Danio rerio Eukaryotic translation initiation factor 2 subunit 1 (eif2s1)

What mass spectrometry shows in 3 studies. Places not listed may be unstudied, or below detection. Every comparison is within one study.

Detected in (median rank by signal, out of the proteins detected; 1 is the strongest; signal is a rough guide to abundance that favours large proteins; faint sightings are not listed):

  embryo	#790 of 7700 (1 study)
  larva	#750 of 6000 (1 study)
  liver	#810 of 5200 (1 study)